# Acid ceramidase (Asah1), Rattus norvegicus

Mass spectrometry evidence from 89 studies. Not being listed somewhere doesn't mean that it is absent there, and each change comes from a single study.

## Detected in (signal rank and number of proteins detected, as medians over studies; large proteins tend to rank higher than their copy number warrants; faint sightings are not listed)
  bone marrow mesenchymal stromal cells  rank 460 of 7300 (1 study)
  cultured neuronal cells  rank 440 of 6300 (1 study)
  oligodendrocyte precursor cells  rank 320 of 3400 (1 study)
  cardiac fibroblasts  rank 290 of 2800 (1 study)
  urine  rank 310 of 1900 (1 study)
  Sertoli cells  rank 500 of 4400 (1 study)
  cardiomyocyte-neuron co-culture  rank 440 of 2500 (1 study)
  prostate  rank 600 of 3900 (1 study)
  neurointermediate lobe of pituitary  rank 850 of 7400 (2 studies, 740 to 960)
  NR8383 cells  rank 600 of 3700 (2 studies, 520 to 680)
  cerebral cortex  rank 680 of 3900 (1 study)
  NR8383 macrophages  rank 420 of 1300 (1 study)
  C6 cells  rank 410 of 1100 (2 studies, 350 to 480)
  left atrium  rank 970 of 5600 (1 study)
  RCS cells  rank 780 of 3400 (1 study)
  lung  rank 970 of 5100 (3 studies, 540 to 1400)
  right ventricle  rank 1000 of 5300 (1 study)
  astrocytes  rank 400 of 780 (1 study)
  right atrium  rank 1100 of 5700 (1 study)
  INS-1E cells  rank 1200 of 6300 (2 studies, 1100 to 1200)
  spinal dorsal horn  rank 630 of 1700 (1 study)
  ovary  rank 770 of 2400 (1 study)
  left ventricle  rank 1200 of 5400 (1 study)
  cochlea  rank 730 of 2000 (1 study)
  trigeminal ganglion  rank 1100 of 4800 (1 study)
  heart  rank 1100 of 4000 (11 studies, middle half 980 to 1200)
  glomerulus  rank 1300 of 6200 (1 study)
  R28 cells  rank 1100 of 4200 (1 study)
  spleen  rank 870 of 2600 (1 study)
  atrial cardiomyocytes  rank 1100 of 4400 (1 study)
  heart left ventricle  rank 1200 of 3300 (4 studies, 930 to 1800)
  kidney tubules  rank 1600 of 5900 (1 study)
  cardiomyocytes  rank 1300 of 3500 (4 studies, 560 to 2700)
  kidney  rank 1400 of 4000 (6 studies, 930 to 1900)
  cortical neurons  rank 1600 of 4700 (1 study)
  heart ventricle  rank 1100 of 2100 (1 study)
  nucleus accumbens  rank 1900 of 5900 (2 studies, 1700 to 2000)
  spinal cord  rank 1800 of 5500 (4 studies, 1000 to 2600)
  thymus  rank 1500 of 3800 (1 study)
  liver  rank 1500 of 3300 (12 studies, middle half 1100 to 1800)
  brain  rank 1500 of 3300 (7 studies, 860 to 1800)
  lateral septum  rank 1600 of 3800 (1 study)
  neocortex  rank 1500 of 3300 (1 study)
  frontal cortex  rank 1900 of 5800 (2 studies, 1900 to 2000)
  INS-1 832/13 cells  rank 1500 of 3200 (1 study)
  PC12 cells  rank 1600 of 3700 (2 studies, 1500 to 1600)
  testis  rank 1500 of 2900 (3 studies, 1200 to 2600)
  INS-1 cells  rank 2000 of 4600 (1 study)
  hippocampus  rank 2000 of 4600 (8 studies, middle half 1800 to 2200)
  submandibular gland  rank 2000 of 4700 (1 study)
  skeletal muscle  rank 1800 of 3400 (1 study)
  spermatocytes  rank 2200 of 4300 (1 study)
  spermatids  rank 2200 of 4200 (1 study)
  medial prefrontal cortex  rank 2600 of 4500 (1 study)
  medial amygdala  rank 2700 of 4500 (1 study)
  primitive heart tube  rank 4200 of 7100 (1 study)
  heart primordium  rank 4500 of 7200 (1 study)

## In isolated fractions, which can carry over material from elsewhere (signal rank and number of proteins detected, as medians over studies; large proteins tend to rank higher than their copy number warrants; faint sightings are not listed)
  cultured neuronal cells, culture medium  rank 390 of 2900 (1 study)
  INS-1E cells, membranes  rank 720 of 9300 (1 study)
  brain, synaptic vesicles  rank 780 of 3200 (1 study)
  frontal cortex, synaptosomes  rank 1600 of 6700 (1 study)

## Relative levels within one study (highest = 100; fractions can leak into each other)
  lung 100, kidney 81, skeletal muscle 63, testis 42
  fractions of INS-1E cells: membranes 100, whole 48, nucleus 15, cytoplasm 4

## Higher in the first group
  right brain hemisphere of postnatal day 7 Wistar rat pups | hypoxia-ischemia with placebo vs sham surgery | 1.8-fold (n=12)
  membrane-enriched fraction of rat L6 myoblast cell line differentiated into myotubes | 3 days of differentiation vs undifferentiated myoblasts | 1.9-fold (n=3)
  membrane-enriched fraction of rat L6 myoblast cell line differentiated into myotubes | 7-day myotubes vs undifferentiated myoblasts | 1.9-fold (n=3)

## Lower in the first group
  colonic epithelial cells isolated from male Wistar Munich rats | bile acid diet (1% w/w, 10 days) vs control diet | 1.3-fold (n=5)

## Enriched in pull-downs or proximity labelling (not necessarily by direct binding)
  streptavidin pull-downs of pacSph-labelled sphingolipid-protein complexes from Sgpl1-knockout rat Ins1E cells | UV crosslinking vs no UV, after pacSph labelling | 20-fold (n=4, technical repeats)

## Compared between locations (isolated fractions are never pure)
  Rattus norvegicus | cardiac fibroblasts vs cardiomyocytes | 1.6-fold higher (n=3)
  Rattus norvegicus INS-1E cells | cytoplasm vs total lysate | 16-fold lower (n=3)
  Rattus norvegicus INS-1E cells | membrane fraction vs total lysate | 1.5-fold higher (n=3)
  Rattus norvegicus INS-1E cells | nucleus vs total lysate | 3.3-fold lower (n=3)
  Rattus norvegicus | skeletal muscle vs liver, both fresh frozen | 2.3-fold lower (n=4)
  Rattus norvegicus | testis vs kidney | 1.9-fold lower (n=4)